# Comtd1 – Catechol O-methyltransferase domain-containing protein 1 in Mus musculus

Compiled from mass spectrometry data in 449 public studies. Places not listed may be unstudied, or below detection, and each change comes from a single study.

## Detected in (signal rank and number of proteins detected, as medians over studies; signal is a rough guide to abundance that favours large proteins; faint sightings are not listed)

• dentate gyrus — #540 of 4700 (1 study)
• granulosa cells — #700 of 3200 (1 study)
• intestinal epithelial cells — #1300 of 7300 (1 study)
• Hoxb8-derived neutrophils — #930 of 3900 (1 study)
• primary neurons — #1400 of 9200 (1 study)
• hepatoma cells — #1400 of 8600 (1 study)
• hypothalamus — #1200 of 5000 (8 studies, middle half 1000 to 1400)
• circle of Willis — #1100 of 4000 (1 study)
• brain endothelial cells — #1300 of 4900 (4 studies, 730 to 1700)
• kidney tubules — #1400 of 6100 (2 studies, 890 to 1900)
• lymph node fibroblastic reticular cells — #940 of 2800 (1 study)
• cancer-associated fibroblasts — #1300 of 5500 (1 study)
• microglia — #1400 of 6000 (9 studies, middle half 1100 to 1500)
• bone marrow-derived macrophages (Mus musculus with Mycobacterium avium) — #870 of 2100 (1 study)
• brown adipose tissue — #1300 of 4500 (10 studies, middle half 980 to 1400)
• small intestine epithelium — #1300 of 4200 (2 studies, 1000 to 1500)
• gastric epithelial cells — #1300 of 4400 (1 study)
• cerebellum — #1600 of 5700 (6 studies, 1200 to 3200)
• peritoneal mast cells — #1400 of 4700 (1 study)
• J774A.1 cells — #1600 of 5900 (1 study)
• cortex — #1700 of 6700 (1 study)
• left ventricle — #1400 of 4700 (4 studies, 1200 to 1900)
• GT1-7 cells — #1300 of 3700 (1 study)
• Y1 cells — #1200 of 3400 (1 study)
• osteoclasts — #1200 of 3400 (1 study)
• distal colon — #1600 of 6000 (1 study)
• medial prefrontal cortex — #1100 of 2400 (1 study)
• medial forebrain bundle — #840 of 1500 (1 study)
• pulmonary artery smooth muscle cells — #1000 of 2200 (1 study)
• soleus muscle — #1500 of 4600 (2 studies, 1000 to 2000)
• cultured microglia — #1900 of 7000 (1 study)
• proximal colon — #1700 of 5900 (1 study)
• AML12 cells — #1700 of 5800 (2 studies, 1600 to 1800)
• 3T3-L1 adipocytes — #1100 of 2200 (1 study)
• immortalized bone marrow-derived macrophages — #1500 of 3900 (4 studies, 720 to 2700)
• ileum — #1800 of 6100 (1 study)
• RAW264.7 cells — #1700 of 5300 (3 studies, 1500 to 2100)
• C2C12 myotubes — #1700 of 5300 (2 studies, 1300 to 2100)
• ventral tegmental area — #1300 of 3200 (1 study)
• prefrontal cortex — #1900 of 6200 (3 studies, 1800 to 3300)
• right ventricle — #1600 of 4800 (4 studies, 1200 to 3400)
• small intestine — #2000 of 6900 (1 study)
• intestine — #2100 of 7600 (3 studies, 1900 to 4000)
• brain — #2000 of 5800 (28 studies, middle half 1600 to 3100)
• IMG microglial cells — #2300 of 7700 (2 studies, 1800 to 2800)
• stomach — #2300 of 8000 (2 studies, 1300 to 3300)
• cardiomyocytes — #2000 of 5800 (2 studies, 1800 to 2100)
• ventral mesencephalon — #1000 of 1500 (1 study)
• cardiac endothelial cells — #1200 of 2100 (1 study)
• thalamus — #2500 of 8800 (1 study)
• liver-recruited macrophages — #1800 of 4600 (1 study)
• colon — #2100 of 6100 (4 studies, 2000 to 6200)
• Hoxb8-derived macrophages — #1800 of 4300 (1 study)
• gonadal white adipocytes — #2400 of 7600 (1 study)
• reprogrammed hepatocytes — #1700 of 3800 (1 study)
• LM3 cells — #2100 of 5800 (1 study)
• kidney — #2000 of 5500 (18 studies, middle half 1600 to 3100)
• Hoxb8 progenitor cells — #1900 of 4800 (1 study)
• retina — #1800 of 4500 (9 studies, middle half 1300 to 3300)
• hippocampal neurons — #2400 of 7300 (2 studies, 610 to 4200)
• hippocampus — #2000 of 4800 (29 studies, middle half 1600 to 2700)
• nucleus accumbens — #1700 of 3400 (2 studies, 1000 to 2300)
• macrophages — #2100 of 5500 (2 studies, 1700 to 2600)
• BV-2 cells — #2300 of 6200 (3 studies, 2200 to 3200)
• corpus callosum — #2100 of 5100 (2 studies, 2000 to 2100)
• Neuro-2a cells — #2400 of 6900 (3 studies, 2000 to 2500)
• oocytes and preimplantation embryos — #1500 of 2600 (1 study)
• N9 microglia — #2300 of 6300 (1 study)
• bEnd.3 cells — #2100 of 5300 (2 studies, 1300 to 3000)
• immortalized macrophages — #1700 of 3400 (2 studies, 720 to 2700)
• hematopoietic progenitor cells — #2400 of 6600 (1 study)
• splenic red pulp macrophages — #2500 of 6400 (1 study)
• bone marrow-derived macrophages — #2200 of 5100 (11 studies, middle half 1800 to 2700)
• pancreas — #2700 of 7400 (2 studies, 2400 to 3000)
• C2C12 cells — #2500 of 6100 (2 studies)
• thoracic aorta — #2800 of 7900 (1 study)
• intestinal organoids — #2200 of 4600 (3 studies, 1700 to 2800)
• dorsal root ganglion — #2900 of 7900 (3 studies, 2700 to 3300)
• T cells — #2800 of 7400 (1 study)
• cerebral cortex — #2600 of 6300 (11 studies, middle half 2000 to 3100)
• sciatic nerve — #2600 of 6400 (5 studies, 2000 to 2800)
• peritoneal macrophages — #2700 of 6800 (1 study)
• left atrium — #2400 of 5300 (2 studies, 1200 to 3600)
• aorta — #2100 of 4200 (2 studies, 1700 to 2600)
• olfactory bulb — #1900 of 3200 (2 studies, 1800 to 1900)
• bone marrow-derived dendritic cells — #1700 of 2600 (1 study)
• heart infarct border zone — #1800 of 2900 (1 study)
• dentate gyrus granule cell layer — #2100 of 3700 (1 study)
• RAW264.7 cells (Mus musculus with Streptococcus suis) — #1800 of 2800 (1 study)
• CD8+ T cells — #2800 of 6800 (11 studies, middle half 2600 to 3100)
• B16 cells — #2600 of 5600 (1 study)
• preCFU-E bone marrow progenitors — #2300 of 4400 (1 study)
• Purkinje cells — #1800 of 2600 (1 study)
• cecum — #2300 of 4200 (1 study)
• striatum — #2900 of 6700 (4 studies, 1800 to 3800)
• adipose tissue — #2800 of 6500 (1 study)
• heart — #2300 of 4500 (19 studies, middle half 1900 to 2700)
• spinal cord macrophages — #3200 of 8400 (1 study)
• intestinal crypts — #2200 of 3800 (2 studies, 1600 to 2700)
• bone marrow-derived dendritic cells (Mus musculus with Murine coronavirus) — #1800 of 2600 (1 study)
• heart left ventricle — #2300 of 4200 (3 studies, 970 to 2800)
• testis — #3300 of 8400 (5 studies, 2400 to 5000)
• glomerulus — #2800 of 6100 (3 studies, 2200 to 2800)
• alveolar macrophages — #2300 of 4000 (1 study)
• embryonic stem cells — #2800 of 6200 (10 studies, middle half 2500 to 3500)
• subcutaneous white adipose tissue — #3000 of 6900 (2 studies, 2800 to 3200)
• cortical neurons — #2900 of 6500 (2 studies)
• bone marrow monocytes — #2300 of 4100 (1 study)
• primary myoblasts — #2300 of 4100 (1 study)
• visceral adipose tissue — #3400 of 8700 (1 study)
• thymus — #3300 of 7900 (2 studies, 2700 to 3900)
• activated splenocytes — #2600 of 5000 (1 study)
• pancreatic epithelial cells — #2700 of 5400 (1 study)
• glomeruli — #3700 of 9700 (1 study)
• ovary — #3100 of 6900 (2 studies, 3000 to 3300)
• pancreatic cancer cells — #3200 of 7100 (1 study)
• colon epithelial cells — #2900 of 5800 (4 studies, 1600 to 4400)
• subcutaneous adipose tissue — #3600 of 8700 (1 study)
• lung tumor — #2900 of 5500 (1 study)
• CD4+ T cells — #3300 of 7100 (6 studies, 2500 to 4300)
• epididymal white adipose tissue — #3100 of 6200 (3 studies, 2400 to 3600)
• Hepa 1-6 cells — #3100 of 6100 (2 studies, 2100 to 4000)
• hippocampal CA pyramidal cell layer — #2400 of 3800 (1 study)
• cytotoxic T cells — #3200 of 6600 (5 studies, 2600 to 4200)
• hepatocytes — #3300 of 6600 (3 studies, 960 to 5100)
• cultured hippocampal neurons — #2700 of 4400 (1 study)
• colon epithelium (Mus musculus with Citrobacter rodentium) — #3200 of 6300 (1 study)
• jejunum — #3000 of 5400 (3 studies, 2400 to 3700)
• pelvis — #3200 of 6100 (1 study)
• kidney medullary cells — #2600 of 4200 (1 study)
• AML cells — #3000 of 5600 (1 study)
• liver — #3100 of 5700 (42 studies, middle half 2600 to 3700)
• pluripotent stem cells — #3400 of 7000 (1 study)
• MII oocytes — #3000 of 5200 (2 studies, 2600 to 3400)
• pancreatic islets — #3500 of 7200 (4 studies, 2400 to 3700)
• Paneth cells — #2800 of 4600 (1 study)
• kidney glomerulus — #3900 of 8800 (1 study)
• mini-oocytes — #3200 of 6000 (1 study)
• iKras PDAC cells — #3000 of 5100 (1 study)
• cortical GFP-negative cells — #2800 of 4700 (1 study)
• neural retina — #3100 of 5300 (1 study)
• E0771 cells — #3300 of 6000 (1 study)
• astrocytes — #3300 of 6200 (1 study)
• blood myeloid cells — #3300 of 6000 (1 study)
• NIH-3T3 cells — #3500 of 6800 (2 studies, 3000 to 4100)
• embryonic fibroblasts — #3500 of 6500 (10 studies, middle half 2400 to 4000)
• MH22a cells — #3400 of 6300 (1 study)
• submandibular gland — #2700 of 3900 (1 study)
• lung — #3900 of 8200 (4 studies, 3300 to 4600)
• spleen — #3900 of 8200 (6 studies, 2700 to 5700)
• bone marrow neutrophils — #2800 of 4200 (1 study)
• late 1-cell embryo — #3200 of 5200 (2 studies, 2900 to 3500)
• blood progenitor cells — #4000 of 8300 (1 study)
• BMA3.1A7 cells — #3300 of 5500 (1 study)
• cortical cultures — #2900 of 4200 (1 study)
• Ba/F3 cells — #2900 of 4300 (2 studies, 1900 to 4000)
• preMegE bone marrow progenitors — #2900 of 4200 (1 study)
• lymph node T cells — #3800 of 7000 (1 study)
• peritoneal exudate cells — #3100 of 4700 (1 study)
• sperm — #3100 of 4600 (2 studies, 2700 to 3400)
• femur — #3700 of 6200 (1 study)
• mIMCD3 cells — #3500 of 5500 (1 study)
• forearm bone — #3800 of 6400 (1 study)
• late 2-cell embryo — #3400 of 5200 (2 studies, 3400 to 3500)
• gastruloids — #3500 of 5500 (1 study)
• forebrain — #4200 of 7600 (1 study)
• activated B cells — #4200 of 7800 (2 studies, 4100 to 4400)
• preosteoclasts — #3600 of 5600 (1 study)
• MEF cells — #3500 of 5100 (1 study)
• mast cells — #4000 of 6600 (1 study)
• ML-1 cells — #4200 of 7000 (1 study)
• MIN6 cells — #4600 of 8300 (1 study)
• liver sinusoidal endothelial cells — #4100 of 6500 (1 study)
• cardiac outflow tract — #4000 of 6200 (1 study)
• fibroblasts — #4600 of 7900 (1 study)
• CGR8 cells — #4000 of 6000 (1 study)
• γδT17 cells — #4100 of 6100 (1 study)
• spinal cord stem cell cultures — #4700 of 7700 (1 study)
• podocytes — #4600 of 7400 (1 study)
• B cells — #4600 of 7200 (2 studies, 4400 to 4800)
• Th2 cells — #4700 of 7100 (1 study)
• cortical astrocytes — #4500 of 6500 (1 study)
• embryo head — #4900 of 7400 (1 study)

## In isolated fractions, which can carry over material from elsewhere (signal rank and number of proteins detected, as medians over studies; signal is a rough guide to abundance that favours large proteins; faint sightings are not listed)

• brain, mitochondria — #510 of 2500 (2 studies, 210 to 800)
• GT1-7 cells, light organelle pellet — #620 of 3500 (1 study)
• heart, mitochondria — #600 of 3000 (1 study)
• bone marrow, membranes — #1100 of 8500 (1 study)
• GT1-7 cells, mitochondria — #690 of 3400 (1 study)
• striatum, synaptic membranes — #610 of 2700 (2 studies, 500 to 710)
• brain, membranes — #1000 of 4000 (2 studies, 740 to 1200)
• hippocampus, synaptosomes — #900 of 3100 (5 studies, 360 to 1500)
• brown adipose tissue, mitochondria — #1200 of 4300 (1 study)
• inferior colliculus, synaptosome-enriched P2 fraction — #1400 of 4700 (1 study)
• cerebral cortex, synaptosomes — #1800 of 8100 (1 study)

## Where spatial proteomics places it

• mitochondrion (UniProt gives membrane) — E14TG2a cells, RAW264.7 cells

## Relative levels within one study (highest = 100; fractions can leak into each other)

• kidney 100, brain 96, liver 52
• dorsal spinal cord 100, sciatic nerve 52, dorsal root ganglion 48, paw skin 12
• fractions of 4T1 cells: blebbisomes 100, 2800 g pellet 67, large extracellular vesicles 17, motile vesicles 11, down to small extracellular vesicles 2

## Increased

• activated vs naive — primary B cells from mouse lymph nodes — 2.7× (n=3)
• anti-IgM (40 h) vs naive — B cells purified from lymph nodes of adult C57BL/6 mice — 1.6× (n=3)
• anti-IgM + anti-CD40 (40 h) vs naive — B cells purified from lymph nodes of adult C57BL/6 mice — 1.6× (n=3)
• anti-IgM + anti-CD40 + IL-4 (40 h) vs naive — B cells purified from lymph nodes of adult C57BL/6 mice — 1.6× (n=3)
• anti-IgM + IL-4 (40 h) vs naive — B cells purified from lymph nodes of adult C57BL/6 mice — 1.6× (n=3)
• GATA-2 -77 enhancer mutant vs wild type — FACS-sorted blood progenitor cells from mice — 1.7× (n=3)
• Compound 27 Elovl1 inhibitor (7 days) vs vehicle — membrane fraction of bone marrow cells from INR leukemic mice co-cultured with bone marrow endothelial cells — 1.8× (n=3)
• 4 weeks vs 1 week of age — brain of C57BL/6J mice — 2× (n=9)
• cold (6 °C) for 3 days vs thermoneutrality (30 °C) — crude mitochondrial fraction from brown adipose tissue of adult mice — 3.2× (n=3)
• cold (6 °C) for 7 days vs thermoneutrality (30 °C) — crude mitochondrial fraction from brown adipose tissue of adult mice — 3.9× (n=3)
• high-fat diet vs normal chow diet — interscapular brown adipose tissue of mice — 1.4× (n=4)
• 12 weeks high-fat diet vs chow diet, in wild type — brown adipose tissue of mice — 2.2× (n=4)
• 8 weeks high-fat diet vs 8 weeks regular chow — epididymal visceral white adipose tissue of mice — 4× (n=5)
• 4 weeks high-fat diet then 4 weeks chow vs 8 weeks regular chow — epididymal visceral white adipose tissue of mice — 3.1× (n=5)
• Elp3 knockout vs control, both with 50 nM rapamycin — mouse EPP2 pancreatic cancer cells with doxycycline-induced Cas9 — 1.6× (n=5)
• RDEB vs wild type, 3-4 weeks old — forepaws of mice — quantified only in RDEB 4 wk (n=3)
• Ssbp1 knockout vs control — ultrapure mitochondria isolated from hearts of 11-week-old mice — 2.3× (n=5)
• Ssbp1 knockout vs control — ultrapure mitochondria isolated from hearts of 17-week-old mice — 4.6× (n=5)
• heterozygous Chchd10 mutant knock-in vs wild type — heart tissue of mice — 1.6× (n=4)
• Polrmt knockout vs control — Percoll-purified mitochondria from hearts of mice — 2.4× (n=9)
• Tfam knockout vs control — Percoll-purified mitochondria from hearts of mice — quantified only in Tfam KO (n=2)
• Mterf4 knockout vs control — Percoll-purified mitochondria from hearts of mice — 6.3× (n=4)
• Lrpprc knockout vs control — Percoll-purified mitochondria from hearts of mice — quantified only in Lrpprc KO (n=3)
• Lrpprc knockout vs control at 7 weeks of age — Percoll-purified mitochondria from hearts of mice — 5.6× (n=4)
• Barth syndrome model vs wild type, both given solvent — heart tissue of mice — 6.8× (n=3)
• AAV wild-type Rbm20 vs PBS, in wild-type mice — hearts of mice — 1.4× (n=4)
• cardiomyocyte Rhot1/2 knockout vs control, at 4 weeks of age — left ventricular heart tissue of mice with cardiomyocyte-selective Rhot1/2 deletion or controls — 1.5× (n=6)
• day 4 neutrophils vs day 0 progenitors, control cells — neutrophils differentiated from mouse Hoxb8 cells for 4 days vs mouse Hoxb8 cell-derived progenitors, before differentiation — 2.9× (n=3)
• 4 weeks vs 1 week of age — kidney of C57BL/6J mice — 2.8× (n=10)
• DEN-induced tumor vs saline-treated liver — mitochondria isolated from liver of adult C3H/HeJ mice — 2.1× (n=8)
• DEN-induced tumor vs nontumor tissue of DEN-treated mice — mitochondria isolated from liver of adult C3H/HeJ mice — 1.7× (n=9)
• IMT vs vehicle, both on a high-fat diet — liver tissue of adult male C57BL/6N mice on a high-fat diet — 1.5× (n=3)
• IMT vs vehicle, both on a chow diet — ultrapure mitochondria isolated from liver of adult male C57BL/6N mice on a chow diet — 1.6× (n=3)
• IMT vs vehicle, both on a high-fat diet — ultrapure mitochondria isolated from liver of adult male C57BL/6N mice on a high-fat diet — 1.5× (n=3)
• hepatocyte Tsc1 knockout vs wild type — livers of adult female mice after 24 h fasting — 1.8× (n=4)
• hepatocyte Tsc1 knockout with RagA GTP vs wild type — livers of adult female mice after 24 h fasting — 1.6× (n=4)
• high-fat diet vs regular chow diet, 6 months — liver of Ldlr-deficient mice — 2.6× (n=6)
• liver-specific Lonp1 knockout vs wild type — liver of mice — 11× (n=3)
• hepatocyte-specific Atg7 knockout vs control — cytoplasmic fraction of livers from 3-month-old C57BL/6 mice — 2.5×
• high-fat diet vs normal chow diet — liver of mice — 1.6× (n=8)
• IgE, IL-4 and IL-33 vs untreated — cultured primary mouse mast cells — 1.8× (n=4)
• 4F mini-oocytes (day 21) vs in vivo fully grown oocytes — oocyte-like cells (mini-oocytes) induced in culture from mouse embryonic stem cells vs fully grown oocytes collected from ovaries of mice — 3.2× (n=3)
• 8F mini-oocytes (day 21) vs in vivo fully grown oocytes — oocyte-like cells (mini-oocytes) induced in culture from mouse embryonic stem cells vs fully grown oocytes collected from ovaries of mice — 3.5× (n=3)
• P0 vs E17 — neocortex lysate of CD-1 mice — 3.1× (n=3)
• rd10 (vehicle-treated) vs normal C57BL/6J — neural retina of mice at postnatal day 18 — 1.9× (n=4)
• postnatal day 5 vs day 2 — oocytes isolated from mouse ovaries — 4.1× (n=6)
• beta-cell Vps41 knockout vs floxed control — pancreatic islets of female mice — 3.9× (n=3)
• cold (5 °C) vs thermoneutral (30 °C), 3 weeks — subcutaneous white adipose tissue of male C57BL/6J mice — 2.9× (n=5)

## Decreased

• insulin glargine vs vehicle, in Atm knockout — cerebellum of adult mice — 2.6× (n=3)
• wild-type C. rodentium-attached cells (6 dpi) vs uninfected — EpCAM+ colonic epithelial cells sorted from distal colon of C57BL/6 mice — 1.3× (n=3)
• Usp30 knockout vs wild type, IL-2 maintained — in vitro activated cytotoxic T lymphocytes from mouse, maintained in IL-2 — 2.2× (n=4)
• Usp30 knockout vs wild type, both restimulated with anti-CD3 for 4.5 h — in vitro activated cytotoxic T lymphocytes from mouse, maintained in IL-2 — 2.1× (n=4)
• Usp30 knockout vs wild type, both restimulated with anti-CD3 for 4.5 h plus cycloheximide — in vitro activated cytotoxic T lymphocytes from mouse, maintained in IL-2 — 2.5× (n=4)
• LPS (6 h) vs untreated — immortalized mouse macrophages (wild type) — 1.6× (n=3)
• unilateral ureteral obstruction vs sham operation — kidney of adult mice — 1.7× (n=5)
• ethanol vs untreated, in wild-type cells — mouse kidney medullary (KM) cells — quantified only in WT untreated (n=3)
• old (24 months) vs young (3 months) — whole lung of C57BL/6 mice — quantified only in young (n=4)

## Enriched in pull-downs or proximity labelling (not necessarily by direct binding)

• APEX2-CDK3 proximity labeling vs control AAV — biotin-phenol proximity-labeled streptavidin pull-downs from AAV-infected primary mouse cortical neurons — 7.1× (n=3)

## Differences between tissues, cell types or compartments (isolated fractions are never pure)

• MoVes vs small EVs — extracellular vesicles from mouse 4T1 breast cancer cells — 5.5× higher (n=3)
• MoVes vs large EVs — extracellular vesicles from mouse 4T1 breast cancer cells — 1.7× lower (n=3)
• brain capillary fraction vs whole brain lysate — Mus musculus — 3.5× lower (n=4)
• dorsal spinal cord vs dorsal root ganglia — Mus musculus — 2.1× higher (n=6)
• liver vs brain — Mus musculus — 1.9× lower (n=2)
• sorted mast cells vs total peritoneal exudate cells — Mus musculus — 7.4× higher (n=6)
• pDC vs cDC2 — Mus musculus — 1.8× higher (n=4)
• podocytes vs endothelial cells — Mus musculus — 3× higher (n=5)
• preCFU-E vs preMegE, both wild type — Mus musculus — 1.9× higher (n=3)
• epithelial cell-enriched fraction vs whole jejunum tissue — Mus musculus — 1.9× higher (n=9)